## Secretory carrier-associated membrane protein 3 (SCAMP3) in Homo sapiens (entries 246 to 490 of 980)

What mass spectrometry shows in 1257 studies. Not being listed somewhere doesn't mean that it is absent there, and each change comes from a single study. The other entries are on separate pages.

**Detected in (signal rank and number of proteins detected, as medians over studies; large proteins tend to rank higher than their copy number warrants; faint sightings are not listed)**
* synovial fibroblasts  no. 1600 of 6000 (1 study)
* hepatic progenitor cells  no. 1200 of 3400 (1 study)
* Calu-3 cells  no. 1700 of 7400 (2 studies, 1500 to 2000)
* U937 cells  no. 1500 of 5400 (6 studies, 980 to 2500)
* pericytes  no. 1600 of 6500 (1 study)
* bone marrow stromal stem cells  no. 1200 of 3700 (1 study)
* Huh7 cells (Homo sapiens with SARS coronavirus)  no. 1600 of 6500 (1 study)
* HK-2 cells  no. 1400 of 4600 (2 studies, 870 to 1900)
* ovarian carcinoma  no. 1400 of 4400 (1 study)
* neuroepithelial stem cells  no. 1200 of 3200 (1 study)
* hTERT RPE-1 cells  no. 1800 of 7800 (2 studies, 1400 to 2200)
* Huh7 cells (Homo sapiens with MERS coronavirus)  no. 1700 of 6900 (1 study)
* bladder cancer cell lines  no. 1400 of 4900 (1 study)
* glioblastoma tumor  no. 1200 of 3100 (1 study)
* HT-29 cells  no. 1700 of 7100 (6 studies, 970 to 2500)
* T cells  no. 1300 of 3700 (7 studies, 820 to 1500)
* MDA-MB-231 cells  no. 1400 of 4600 (34 studies, middle half 1000 to 1700)
* SNU-387 cells  no. 1600 of 6300 (2 studies, 1000 to 2200)
* iPSC-derived astrocytes (Homo sapiens with JC polyomavirus)  no. 1800 of 7600 (1 study)
* bone marrow mesenchymal stromal cells  no. 1400 of 4800 (2 studies, 1400 to 1500)
* OMM2.5 cells  no. 1200 of 3400 (1 study)
* hepatic stellate cells  no. 1700 of 6400 (1 study)
* HD-MB03 cells  no. 1400 of 4300 (2 studies, 1200 to 1600)
* tumor  no. 1600 of 6200 (1 study)
* pancreatic stroma  no. 1500 of 5300 (1 study)
* NCI-H838 cells  no. 1200 of 3100 (1 study)
* HFF-1 cells (Homo sapiens with Human betaherpesvirus 5)  no. 1500 of 5100 (1 study)
* kidney endothelial cells  no. 1900 of 8500 (1 study)
* B cells  no. 1100 of 2900 (3 studies, 890 to 3100)
* Expi293F cells  no. 1200 of 3400 (1 study)
* amniotic fluid cells  no. 1100 of 2700 (1 study)
* glioblastoma stem cells  no. 1100 of 2900 (2 studies, 630 to 1700)
* SEM cells  no. 1900 of 8100 (1 study)
* SK-MEL-239 cells  no. 1500 of 4700 (1 study)
* HGEK-16 gingival keratinocytes (Homo sapiens with Aggregatibacter aphrophilus with Aggregatibacter actinomycetemcomitans)  no. 1200 of 3300 (1 study)
* macrophages  no. 1300 of 3600 (2 studies)
* HSMM-C3 cells  no. 1400 of 4100 (1 study)
* PEER cells  no. 1200 of 3400 (1 study)
* BJ-5ta cells  no. 1700 of 6400 (1 study)
* coronary artery smooth muscle cells  no. 1300 of 3600 (2 studies, 1100 to 1500)
* Flp-In 293 cells  no. 1900 of 7700 (1 study)
* pancreatic islets  no. 1600 of 5200 (2 studies, 1300 to 1800)
* leukemic stem/progenitor cells  no. 1900 of 7800 (1 study)
* RKO cells  no. 1600 of 5600 (8 studies, middle half 1400 to 1900)
* iPSC-derived cardioids  no. 1500 of 4600 (1 study)
* SaOS-2 cells  no. 1600 of 5400 (2 studies, 570 to 2600)
* lung  no. 1700 of 5800 (5 studies, 920 to 2200)
* NBL-S cells  no. 1400 of 3900 (1 study)
* MCF7 and T47D cells  no. 1900 of 7400 (1 study)
* lung endothelial cells  no. 2000 of 8500 (1 study)
* LOUCY cells  no. 1300 of 3600 (1 study)
* QH cells  no. 1300 of 3500 (1 study)
* NCI-H292 cells  no. 1700 of 6000 (1 study)
* brain endothelial cells  no. 2000 of 8500 (1 study)
* SW480 cells  no. 1800 of 6700 (8 studies, middle half 1500 to 2400)
* KARPAS-45 cells  no. 1300 of 3400 (1 study)
* jejunal enterocytes  no. 1700 of 6200 (1 study)
* monocytes  no. 1200 of 3100 (2 studies, 1100 to 1300)
* dermal lymphatic endothelial cells  no. 1500 of 4600 (1 study)
* liver endothelial cells  no. 2000 of 8400 (1 study)
* HGEK-16 gingival keratinocytes (Homo sapiens with Aggregatibacter actinomycetemcomitans)  no. 1300 of 3300 (1 study)
* cholangiocytes  no. 1900 of 7500 (1 study)
* liver spheroids  no. 1700 of 5900 (1 study)
* cardiac endothelial cells  no. 2100 of 8400 (1 study)
* ALL-SIL cells  no. 1300 of 3300 (1 study)
* activated CD4+ T cells  no. 1300 of 3400 (1 study)
* cytotrophoblast progenitor cells  no. 1200 of 2900 (1 study)
* H4 neuroglioma cells  no. 1300 of 3500 (1 study)
* retinal pigment epithelium  no. 1900 of 7100 (1 study)
* trophectoderm-like cells  no. 2100 of 8600 (1 study)
* Ramos cells  no. 1500 of 4500 (5 studies, 1100 to 1700)
* lymphoblastoid cells  no. 1400 of 3600 (2 studies, 1200 to 1500)
* mobilized peripheral blood CD34+ cells  no. 2100 of 8300 (1 study)
* blood outgrowth endothelial cells  no. 2100 of 8300 (1 study)
* HFF-1 cells  no. 1600 of 4700 (4 studies, 1400 to 1600)
* endothelial colony forming cells  no. 2100 of 8300 (1 study)
* intestinal organoid monolayers (Homo sapiens with microbial community)  no. 1800 of 6300 (1 study)
* peripheral blood leukemia cells  no. 1700 of 5600 (3 studies, 1700 to 2100)
* NCI-H1650 cells  no. 1300 of 3300 (1 study)
* cerebellum  no. 1300 of 3300 (2 studies, 820 to 1800)
* A2780 cells  no. 2000 of 7300 (3 studies, 1200 to 2500)
* BT-20 cells  no. 1800 of 6000 (2 studies, 1300 to 2200)
* HBEC3-KT cells  no. 1600 of 4600 (1 study)
* soleus muscle  no. 1700 of 5800 (1 study)
* WPMY-1 cells  no. 1300 of 3100 (1 study)
* KGN cells  no. 1500 of 4100 (3 studies, 1400 to 1600)
* Caki-2 cells  no. 1300 of 3300 (1 study)
* SW1710 cells  no. 1200 of 2500 (1 study)
* HAP1 cells  no. 1900 of 7000 (12 studies, middle half 1700 to 2400)
* JHOC-5 cells  no. 1900 of 6900 (2 studies, 1400 to 2400)
* HepG2 cells  no. 1800 of 6200 (19 studies, middle half 1300 to 2200)
* MDA-MB-468 cells  no. 1700 of 5400 (4 studies, 1200 to 2600)
* astrocytes (Homo sapiens with Human immunodeficiency virus 1 with Severe acute respiratory syndrome coronavirus 2)  no. 1700 of 5600 (1 study)
* OV81.2 cells  no. 2000 of 7200 (1 study)
* PEO1 cells  no. 1800 of 6300 (1 study)
* Huh7 cells (Homo sapiens with Poliovirus)  no. 980 of 1800 (1 study)
* pancreatic tumor  no. 2000 of 7600 (3 studies, 1400 to 2200)
* THP-1 cells (Homo sapiens with Semliki Forest virus)  no. 1600 of 4900 (1 study)
* PNT1A cells  no. 1700 of 5300 (1 study)
* Tig120 fibroblasts  no. 1400 of 3500 (1 study)
* aortic endothelial cells  no. 1800 of 6100 (2 studies, 1600 to 2100)
* HMEC-1 cells  no. 1400 of 3300 (1 study)
* astrocytes (Homo sapiens with Severe acute respiratory syndrome coronavirus 2)  no. 1700 of 5600 (1 study)
* K562 cells  no. 1800 of 5900 (22 studies, middle half 1300 to 2100)
* CD8+ T cells  no. 1200 of 2800 (2 studies, 860 to 1600)
* HCC1937 cells  no. 1500 of 4100 (1 study)
* jejunal enteroids  no. 1900 of 6700 (1 study)
* NALM-6 cells  no. 2100 of 8100 (1 study)
* LS1034 cells  no. 2100 of 7900 (1 study)
* dermal fibroblasts  no. 1700 of 5300 (10 studies, middle half 1200 to 2000)
* H1688 cells  no. 1100 of 2200 (1 study)
* lung tumor  no. 1600 of 4700 (5 studies, 400 to 2300)
* ovarian tumor  no. 2000 of 7300 (3 studies, 1400 to 3000)
* epithelium overlying fibroblastic foci  no. 1200 of 2500 (1 study)
* induced neurons  no. 1800 of 5900 (5 studies, 1600 to 3200)
* Huh7 cells (Homo sapiens with Severe acute respiratory syndrome coronavirus 2)  no. 2100 of 7600 (1 study)
* hippocampus  no. 1500 of 4200 (3 studies, 1400 to 2200)
* A1847 cells  no. 1600 of 4400 (1 study)
* C1R cells  no. 1100 of 2200 (1 study)
* KURAMOCHI cells  no. 1700 of 5100 (1 study)
* H1975 cells  no. 1300 of 3000 (1 study)
* brown adipocytes  no. 1300 of 3100 (1 study)
* bone marrow  no. 1500 of 3800 (2 studies, 1200 to 1800)
* blood platelets  no. 1200 of 2600 (2 studies, 1100 to 1300)
* Hs 578T cells  no. 1800 of 5600 (2 studies, 1200 to 2400)
* imBMEP-A cells  no. 1400 of 3500 (1 study)
* DLD-1 cells  no. 1600 of 4200 (8 studies, middle half 1300 to 1700)
* Calu-3 cells (Homo sapiens with Severe acute respiratory syndrome coronavirus 2)  no. 2100 of 7400 (4 studies, 1600 to 2800)
* Kasumi-1 cells  no. 1700 of 5200 (2 studies, 1400 to 2100)
* VM-Cub-1 cells  no. 1200 of 2400 (1 study)
* OECM-1 cells  no. 2000 of 6700 (1 study)
* acute myeloid leukemia cells  no. 1600 of 4300 (1 study)
* P12-ICHIKAWA cells  no. 1400 of 3300 (1 study)
* SCC-25 cells  no. 1400 of 3300 (1 study)
* MOLT-16 cells  no. 1400 of 3400 (1 study)
* endometrial stromal cells  no. 860 of 1300 (1 study)
* prostate cancer organoids  no. 2000 of 7100 (1 study)
* iPSC-derived cortical neurons  no. 1800 of 5500 (2 studies, 1300 to 2300)
* NUGC cells  no. 1200 of 2200 (1 study)
* CuFi-5 cells  no. 1500 of 3700 (1 study)
* proximal tubular epithelial cells  no. 1900 of 6400 (1 study)
* UMRC-2 cells  no. 1200 of 2400 (1 study)
* intermediate monocytes  no. 1600 of 4100 (1 study)
* HCT116 cells  no. 1800 of 5100 (34 studies, middle half 1500 to 2200)
* AML cells  no. 1900 of 5800 (4 studies, 1500 to 3000)
* naive pluripotent stem cells  no. 1600 of 4300 (1 study)
* SUP-T1 cells  no. 1300 of 2700 (2 studies, 1000 to 1500)
* lung microvascular endothelial cells  no. 1700 of 4600 (1 study)
* HaCaT cells  no. 1900 of 5800 (5 studies, 1100 to 2900)
* bronchial epithelial cells (Homo sapiens with Severe acute respiratory syndrome-related coronavirus)  no. 1800 of 5400 (1 study)
* 1BR3-hTERT cells  no. 2100 of 7400 (1 study)
* A549 cells (Homo sapiens with Human adenovirus C serotype 5)  no. 1900 of 5600 (1 study)
* olfactory mucosa  no. 1400 of 3300 (1 study)
* hCMEC/D3 cells  no. 1800 of 5500 (2 studies, 1700 to 2000)
* A549-hACE2 cells (Homo sapiens with Severe acute respiratory syndrome coronavirus 2)  no. 2000 of 6700 (1 study)
* iPSC-derived neurons  no. 2000 of 6800 (6 studies, 1500 to 2600)
* induced regulatory T cells  no. 1500 of 3500 (1 study)
* stem cell-derived cerebral organoids  no. 1900 of 5600 (1 study)
* iPSC-derived midbrain dopaminergic neurons  no. 2100 of 6800 (2 studies, 1500 to 2600)
* liver metastasis  no. 2100 of 7000 (1 study)
* Hs 766T cells  no. 1200 of 2400 (2 studies, 1100 to 1400)
* RPE1 cells  no. 1700 of 4600 (3 studies, 1300 to 2300)
* SeAx cells  no. 1500 of 3500 (1 study)
* Merkel cell carcinoma xenograft tumor (Homo sapiens with Mus musculus)  no. 2600 of 11000 (1 study)
* iPSC-derived cardiomyocytes  no. 2000 of 6000 (5 studies, 1500 to 2100)
* MFM223 and MDA-MB-231 cells  no. 2100 of 6900 (1 study)
* CD34+ bone marrow cells  no. 1600 of 4100 (1 study)
* 293T cells  no. 1900 of 5400 (2 studies, 1200 to 2500)
* brain  no. 1700 of 4300 (6 studies, 14 to 2500)
* HPB-ALL cells  no. 1500 of 3200 (1 study)
* SKOV3-IP1 cells  no. 2000 of 6300 (1 study)
* 786-O cells  no. 1200 of 2200 (1 study)
* RH36 cells  no. 1700 of 4300 (1 study)
* A549 cells (Homo sapiens with Severe acute respiratory syndrome coronavirus 2)  no. 1600 of 4100 (4 studies, 1200 to 2900)
* WM-266-4 cells  no. 1300 of 2500 (1 study)
* PL45 cells  no. 1300 of 2500 (1 study)
* GP2d cells  no. 2000 of 6200 (1 study)
* bronchial epithelial cells (Homo sapiens with Severe acute respiratory syndrome coronavirus 2)  no. 1900 of 5400 (1 study)
* UM-UC-3 cells  no. 1700 of 4100 (2 studies, 1100 to 2200)
* SK-HEP-1 cells  no. 1600 of 3600 (1 study)
* NB4 cells  no. 1800 of 4900 (2 studies, 1300 to 2300)
* LUHMES cells  no. 1800 of 4700 (2 studies, 1500 to 2100)
* sperm  no. 1800 of 5000 (4 studies, 1200 to 2800)
* Ewing sarcoma xenograft tumors (Homo sapiens with Mus musculus)  no. 1900 of 5600 (1 study)
* breast  no. 2000 of 5900 (3 studies, 1500 to 2700)
* pancreas  no. 1600 of 3600 (6 studies, 1000 to 3500)
* T24 cells  no. 1700 of 4400 (4 studies, 1200 to 2900)
* valve interstitial cells  no. 2300 of 7600 (1 study)
* paraganglioma  no. 1500 of 3500 (1 study)
* WI-38 cells  no. 1300 of 2500 (1 study)
* SUIT-2.028 cells  no. 1100 of 1700 (1 study)
* iPSC-derived dopaminergic neurons  no. 2500 of 8800 (1 study)
* CD34+ hematopoietic stem/progenitor cells  no. 2200 of 7000 (1 study)
* OCI-AML2 cells  no. 1900 of 5200 (2 studies, 1500 to 2300)
* astrocytes  no. 1700 of 4000 (3 studies, 1500 to 2600)
* myospheres  no. 1300 of 2500 (1 study)
* U2OS cells  no. 1900 of 5000 (19 studies, middle half 1400 to 2300)
* T-ALL cells  no. 1800 of 4800 (2 studies, 1400 to 2200)
* coronary artery endothelial cells  no. 1700 of 3900 (2 studies, 1600 to 1700)
* A549-hACE2 cells  no. 2200 of 6700 (1 study)
* bone marrow plasma cells  no. 1900 of 4900 (2 studies, 1700 to 2000)
* induced pluripotent stem cells  no. 2300 of 7300 (15 studies, middle half 1800 to 3100)
* exocrine pancreas  no. 2000 of 5800 (2 studies, 1900 to 2200)
* iPSC-derived endothelial cells  no. 2200 of 6700 (1 study)
* skin fibroblasts  no. 1700 of 4100 (9 studies, middle half 1500 to 2000)
* lung adenocarcinoma cells  no. 2300 of 7100 (2 studies, 1500 to 3000)
* CD8+ T cell clones  no. 1400 of 2800 (1 study)
* NLF cells  no. 1600 of 3600 (1 study)
* adipose-derived stem cells  no. 1500 of 3100 (1 study)
* frontal lobe  no. 1500 of 3000 (1 study)
* pancreatic neuroendocrine neoplasm  no. 2200 of 7000 (1 study)
* JeKo-1 cells  no. 2000 of 5500 (1 study)
* diffuse intrinsic pontine glioma cells  no. 1400 of 2600 (1 study)
* SW48 cells  no. 1600 of 3400 (1 study)
* substantia nigra  no. 1900 of 4800 (3 studies, 1100 to 2100)
* kidney cortex  no. 1800 of 4600 (2 studies, 1700 to 2000)
* HepAD38 cells  no. 1800 of 4400 (1 study)
* jejunal mucosa  no. 2200 of 6400 (1 study)
* adrenal medulla  no. 1300 of 2400 (1 study)
* JJN-3 cells  no. 2500 of 8400 (1 study)
* HEL cells  no. 2000 of 5500 (1 study)
* EA.hy926 cells  no. 2400 of 7900 (2 studies, 1900 to 2900)
* adipocytes  no. 1700 of 3700 (2 studies, 1400 to 1900)
* kidney tubules  no. 1900 of 5000 (1 study)
* lentoid bodies  no. 2500 of 8700 (1 study)
* iris  no. 1400 of 2800 (1 study)
* C-28/I2 cells  no. 1700 of 3800 (1 study)
* myoblasts (Homo sapiens with Zika virus)  no. 1600 of 3300 (1 study)
* U1 cells (Homo sapiens with Human immunodeficiency virus 1)  no. 2200 of 6400 (1 study)
* heart left ventricle  no. 1800 of 4300 (4 studies, 1000 to 2400)
* IGROV1 cells  no. 2000 of 5200 (1 study)
* pancreatic tumor epithelium  no. 1500 of 3200 (1 study)
* SW1463 cells  no. 2500 of 8600 (1 study)
* temporal lobe  no. 1700 of 3800 (1 study)
* RPTEC/TERT1 cells  no. 1600 of 3300 (2 studies, 1400 to 1700)
* iPSC-derived neural cells  no. 2500 of 8300 (1 study)
* NCI-H929 cells  no. 2500 of 8500 (1 study)
* keratinocytes  no. 1800 of 4100 (6 studies, 1200 to 2200)
* A549 cells (Homo sapiens with Simian adenovirus Y25 with Severe acute respiratory syndrome coronavirus 2)  no. 2200 of 6400 (1 study)
* internal thoracic artery endothelial cells  no. 1500 of 3000 (1 study)
* HFE cells  no. 1100 of 1700 (1 study)
* umbilical vein endothelial cells  no. 2000 of 5400 (5 studies, 1300 to 2900)
* SW480 and SW620 cells  no. 1700 of 3700 (1 study)
* colorectal cancer organoids  no. 2200 of 6200 (3 studies, 1100 to 2600)
* CHP-212 cells  no. 1200 of 1900 (1 study)